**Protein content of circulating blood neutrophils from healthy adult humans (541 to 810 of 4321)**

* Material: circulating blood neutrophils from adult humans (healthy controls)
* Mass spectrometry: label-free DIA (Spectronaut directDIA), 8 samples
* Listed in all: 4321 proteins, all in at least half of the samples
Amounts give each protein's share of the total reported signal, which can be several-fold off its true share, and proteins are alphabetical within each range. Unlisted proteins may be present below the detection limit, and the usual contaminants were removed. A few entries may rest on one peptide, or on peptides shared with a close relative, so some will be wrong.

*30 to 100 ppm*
Abl interactor 1 (ABI1); 3-ketoacyl-CoA thiolase, peroxisomal (ACAA1); Arf-GAP with coiled-coil, ANK repeat and PH domain-containing protein 1 (ACAP1); Arf-GAP with coiled-coil, ANK repeat and PH domain-containing protein 2 (ACAP2); Acetyl-CoA acetyltransferase, mitochondrial (ACAT1); Peroxisomal acyl-coenzyme A oxidase 1 (ACOX1); Alpha-actinin-3 (ACTN3); Beta-centractin (ACTR1B); Disintegrin and metalloproteinase domain-containing protein 10 (ADAM10); Disintegrin and metalloproteinase domain-containing protein 8 (ADAM8); Double-stranded RNA-specific adenosine deaminase (ADAR); Alpha-adducin (ADD1); Adhesion G protein-coupled receptor E5 (ADGRE5); Adhesion G protein-coupled receptor G3 (ADGRG3); Alcohol dehydrogenase class-3 (ADH5); Aldo-keto reductase family 1 member A1 (AKR1A1); THO complex subunit 4 (ALYREF); Acidic leucine-rich nuclear phosphoprotein 32 family member B (ANP32B); AP-1 complex subunit gamma-1 (AP1G1); AP-1 complex subunit mu-1 (AP1M1); AP-2 complex subunit alpha-1 (AP2A1); AP-2 complex subunit beta (AP2B1); AP-2 complex subunit mu (AP2M1); AP-3 complex subunit beta-1 (AP3B1).
Apoptotic protease-activating factor 1 (APAF1); DCC-interacting protein 13-alpha (APPL1); Adenine phosphoribosyltransferase (APRT); Coatomer subunit delta (ARCN1); Rho GTPase-activating protein 9 (ARHGAP9); Rho guanine nucleotide exchange factor 6 (ARHGEF6); Actin-related protein 2/3 complex subunit 1A (ARPC1A); Sarcoplasmic/endoplasmic reticulum calcium ATPase 2 (ATP2A2); V-type proton ATPase subunit E 1 (ATP6V1E1); Beta-2-microglobulin (B2M); Biliverdin reductase A (BLVRA); Carbonic anhydrase 4 (CA4); Calcium-binding protein 39 (CAB39); Calpastatin (CAST); E3 ubiquitin-protein ligase CBL (CBL); Chromobox protein homolog 3 (CBX3); Coiled-coil domain-containing protein 88B (CCDC88B); T-complex protein 1 subunit epsilon (CCT5); CD44 antigen (CD44); Complement component C1q receptor (CD93); Chitotriosidase-1 (CHIT1); Cytoskeleton-associated protein 4 (CKAP4); Coatomer subunit beta' (COPB2); Cytochrome c oxidase subunit 4 isoform 1, mitochondrial (COX4I1).
Cystatin-B (CSTB); Di-N-acetylchitobiase (CTBS); Lysosomal protective protein (CTSA); Aspartate--tRNA ligase, cytoplasmic (DARS1); Dynactin subunit 1 (DCTN1); Dynactin subunit 2 (DCTN2); D-dopachrome decarboxylase (DDT); ATP-dependent RNA helicase DDX1 (DDX1); Spliceosome RNA helicase DDX39B (DDX39B); ATP-dependent RNA helicase DDX3X (DDX3X); ATP-dependent RNA helicase DHX15 (DHX15); Dihydrolipoyl dehydrogenase, mitochondrial (DLD); DnaJ homolog subfamily C member 5 (DNAJC5); Dedicator of cytokinesis protein 11 (DOCK11); Docking protein 3 (DOK3); Dipeptidyl peptidase 3 (DPP3); Dipeptidyl peptidase 2 (DPP7); Elongation factor 1-delta (EEF1D); 116 kDa U5 small nuclear ribonucleoprotein component (EFTUD2); Eukaryotic translation initiation factor 3 subunit A (EIF3A); Eukaryotic initiation factor 4A-III (EIF4A3); Ectonucleotide pyrophosphatase/phosphodiesterase family member 7 (ENPP7); Protein 4.1 (EPB41); Bifunctional glutamate/proline--tRNA ligase (EPRS1).
Endoplasmic reticulum aminopeptidase 1 (ERAP1); Endoplasmic reticulum resident protein 44 (ERP44); Persulfide dioxygenase ETHE1, mitochondrial (ETHE1); Protein EVI2B (EVI2B); Fructose-1,6-bisphosphatase 1 (FBP1); Low affinity immunoglobulin gamma Fc region receptor III-B (FCGR3B); Tyrosine-protein kinase Fes/Fps (FES); FYVE, RhoGEF and PH domain-containing protein 3 (FGD3); Far upstream element-binding protein 1 (FUBP1); Glutamate dehydrogenase 1, mitochondrial (GLUD1); GEM-interacting protein (GMIP); Guanine nucleotide-binding protein G(s) subunit alpha isoforms short (GNAS); Aspartate aminotransferase, mitochondrial (GOT2); Beta-adrenergic receptor kinase 1 (GRK2); G protein-coupled receptor kinase 6 (GRK6); GDH/6PGL endoplasmic bifunctional protein (H6PD); Hemoglobin subunit alpha (HBA1); Heme-binding protein 2 (HEBP2); Beta-hexosaminidase subunit alpha (HEXA); Beta-hexosaminidase subunit beta (HEXB); HLA class I histocompatibility antigen, C alpha chain (HLA-C); High mobility group protein B3 (HMGB3); Non-histone chromosomal protein HMG-17 (HMGN2); Heterogeneous nuclear ribonucleoprotein A/B (HNRNPAB).
Heterogeneous nuclear ribonucleoprotein R (HNRNPR); Heterogeneous nuclear ribonucleoprotein U-like protein 1 (HNRNPUL1); Hypoxanthine-guanine phosphoribosyltransferase (HPRT1); 3-hydroxyacyl-CoA dehydrogenase type-2 (HSD17B10); Peroxisomal multifunctional enzyme type 2 (HSD17B4); Heat shock 70 kDa protein 6 (HSPA6); 10 kDa heat shock protein, mitochondrial (HSPE1); Huntingtin (HTT); Voltage-gated hydrogen channel 1 (HVCN1); Interleukin enhancer-binding factor 2 (ILF2); Scaffold protein ILK (ILK); Inosine-5'-monophosphate dehydrogenase 1 (IMPDH1); Inosine-5'-monophosphate dehydrogenase 2 (IMPDH2); Voltage-gated potassium channel subunit beta-2 (KCNAB2); Far upstream element-binding protein 2 (KHSRP); Kinesin-1 heavy chain (KIF5B); Galectin-1 (LGALS1); Galectin-3 (LGALS3); Leukocyte immunoglobulin-like receptor subfamily A member 3 (LILRA3); Leukocyte immunoglobulin-like receptor subfamily B member 2 (LILRB2); Acyl-protein thioesterase 1 (LYPLA1); Lysosomal alpha-mannosidase (MAN2B1); Dual specificity mitogen-activated protein kinase kinase 3 (MAP2K3); Mitogen-activated protein kinase 14 (MAPK14).
Mitogen-activated protein kinase 3 (MAPK3); Matrin-3 (MATR3); Mast cell-expressed membrane protein 1 (MCEMP1); Calcium uniporter protein, mitochondrial (MCU); Neprilysin (MME); Matrix metalloproteinase-25 (MMP25); Cytochrome c oxidase subunit 2 (MT-CO2); Myosin-14 (MYH14); Unconventional myosin-XVIIIa (MYO18A); Unconventional myosin-IXb (MYO9B); NAD kinase (NADK); Nck-associated protein 1-like (NCKAP1L); Protein NipSnap homolog 3A (NIPSNAP3A); Omega-amidase NIT2 (NIT2); NAD(P) transhydrogenase, mitochondrial (NNT); Cytosolic purine 5'-nucleotidase (NT5C2); Serine/threonine-protein kinase OSR1 (OXSR1); Proliferation-associated protein 2G4 (PA2G4); Polyadenylate-binding protein 1 (PABPC1); Platelet-activating factor acetylhydrolase IB subunit beta (PAFAH1B1); Serine/threonine-protein kinase PAK 1 (PAK1); Sister chromatid cohesion protein PDS5 homolog B (PDS5B); 6-phosphogluconolactonase (PGLS); Prohibitin-2 (PHB2).
Phosphoinositide 3-kinase regulatory subunit 4 (PIK3R4); 1-phosphatidylinositol 4,5-bisphosphate phosphodiesterase beta-2 (PLCB2); Pleckstrin homology domain-containing family O member 2 (PLEKHO2); Phospholipid scramblase 1 (PLSCR1); Protein PML (PML); Protein phosphatase 1 regulatory subunit 12A (PPP1R12A); Serine/threonine-protein phosphatase 2A catalytic subunit beta isoform (PPP2CB); Peroxiredoxin-1 (PRDX1); Phosphatidylinositol 3,4,5-trisphosphate-dependent Rac exchanger 1 protein (PREX1); Protein kinase C beta type (PRKCB); Serine protease 57 (PRSS57); Proteasome subunit alpha type-2 (PSMA2); Proteasome subunit alpha type-3 (PSMA3); Proteasome subunit alpha type-4 (PSMA4); Proteasome subunit alpha type-5 (PSMA5); Proteasome subunit alpha type-6 (PSMA6); Proteasome subunit beta type-1 (PSMB1); Proteasome subunit beta type-2 (PSMB2); Proteasome subunit beta type-4 (PSMB4); 26S proteasome regulatory subunit 7 (PSMC2); 26S proteasome regulatory subunit 6A (PSMC3); 26S proteasome non-ATPase regulatory subunit 2 (PSMD2); Proteasome activator complex subunit 2 (PSME2); Prostaglandin E synthase 3 (PTGES3).
Protein-tyrosine kinase 2-beta (PTK2B); Prothymosin alpha (PTMA); Paxillin (PXN); Glutaminyl-peptide cyclotransferase (QPCT); Ras-related protein Rab-1B (RAB1B); Ras-related protein Rab-31 (RAB31); Ras-related protein Rab-32 (RAB32); Ras-related protein Rab-43 (RAB43); Ras-related protein Rab-5C (RAB5C); Ras-related protein Rab-6A (RAB6A); Small ribosomal subunit protein RACK1 (RACK1); UV excision repair protein RAD23 homolog B (RAD23B); RAS protein activator like-3 (RASAL3); Ras association domain-containing protein 2 (RASSF2); RNA-binding protein 14 (RBM14); Protein RCC2 (RCC2); Rho-associated protein kinase 1 (ROCK1); Large ribosomal subunit protein uL4 (RPL4); Large ribosomal subunit protein uL30 (RPL7); Large ribosomal subunit protein eL8 (RPL7A); Large ribosomal subunit protein uL10 (RPLP0); Small ribosomal subunit protein uS13 (RPS18); Small ribosomal subunit protein uS3 (RPS3); Small ribosomal subunit protein eS1 (RPS3A).
Small ribosomal subunit protein eS6 (RPS6); Ribosomal protein S6 kinase alpha-1 (RPS6KA1); Small ribosomal subunit protein eS8 (RPS8); Small ribosomal subunit protein uS4 (RPS9); Small ribosomal subunit protein uS2 (RPSA); Ras suppressor protein 1 (RSU1); RuvB-like 2 (RUVBL2); Protein S100-A11 (S100A11); SAP domain-containing ribonucleoprotein (SARNP); SAM and SH3 domain-containing protein 3 (SASH3); Secretory carrier-associated membrane protein 2 (SCAMP2); Vesicle-trafficking protein SEC22b (SEC22B); Septin-6 (SEPTIN6); Septin-7 (SEPTIN7); Septin-9 (SEPTIN9); Alpha-1-antichymotrypsin (SERPINA3); Splicing factor 3B subunit 1 (SF3B1); Splicing factor 3B subunit 3 (SF3B3); Adapter SH3BGRL (SH3BGRL); SH3 domain-containing kinase-binding protein 1 (SH3KBP1); Sialic acid-binding Ig-like lectin 14 (SIGLEC14); Sialic acid-binding Ig-like lectin 5 (SIGLEC5); Mitochondrial 2-oxoglutarate/malate carrier protein (SLC25A11); Mitochondrial adenyl nucleotide antiporter SLC25A24 (SLC25A24).
Choline transporter-like protein 2 (SLC44A2); STE20-like serine/threonine-protein kinase (SLK); Structural maintenance of chromosomes protein 1A (SMC1A); Small nuclear ribonucleoprotein-associated proteins B and B' (SNRPB/SNRPN); Small nuclear ribonucleoprotein Sm D2 (SNRPD2); Small nuclear ribonucleoprotein Sm D3 (SNRPD3); Small nuclear ribonucleoprotein E (SNRPE); Superoxide dismutase [Cu-Zn] (SOD1); Signal peptidase complex subunit 2 (SPCS2); Serine/arginine-rich splicing factor 2 (SRSF2); Signal transducer and activator of transcription 3 (STAT3); Signal transducer and activator of transcription 5B (STAT5B); Serine/threonine-protein kinase 26 (STK26); Syntaxin-7 (STX7); Activated RNA polymerase II transcriptional coactivator p15 (SUB1); Sulfotransferase 1B1 (SULT1B1); FACT complex subunit SPT16 (SUPT16H); Surfeit locus protein 4 (SURF4); Synaptophysin-like protein 1 (SYPL1); Tubulin-specific chaperone A (TBCA); Thromboxane-A synthase (TBXAS1); Testin (TES); Protein THEMIS2 (THEMIS2); Triokinase/FMN cyclase (TKFC).
Transmembrane emp24 domain-containing protein 10 (TMED10); Cell cycle control protein 50A (TMEM30A); Thioredoxin-related transmembrane protein 1 (TMX1); Target of Myb1 membrane trafficking protein (TOM1); DNA topoisomerase 1 (TOP1); Tumor protein D54 (TPD52L2); Nucleoprotein TPR (TPR); Translin (TSN); Thiosulfate sulfurtransferase (TST); Tubulin alpha-1C chain (TUBA1C); Thymidine phosphorylase (TYMP); Splicing factor U2AF 35 kDa subunit (U2AF1); Splicing factor U2AF 65 kDa subunit (U2AF2); Ubiquitin-conjugating enzyme E2 L3 (UBE2L3); Ubiquitin-conjugating enzyme E2 N (UBE2N); Cytochrome b-c1 complex subunit 1, mitochondrial (UQCRC1); Vesicle-associated membrane protein-associated protein A (VAPA); Proto-oncogene vav (VAV1); Non-selective voltage-gated ion channel VDAC1 (VDAC1); Non-selective voltage-gated ion channel VDAC2 (VDAC2); Non-selective voltage-gated ion channel VDAC3 (VDAC3); Pantetheinase (VNN1); Vacuolar protein sorting-associated protein 26A (VPS26A); Vacuolar protein sorting-associated protein 29 (VPS29).
Serine/threonine-protein kinase VRK1 (VRK1); WW domain-containing adapter protein with coiled-coil (WAC); WAS/WASL-interacting protein family member 1 (WIPF1); Xaa-Pro aminopeptidase 1 (XPNPEP1); Exportin-1 (XPO1); 14-3-3 protein gamma (YWHAG).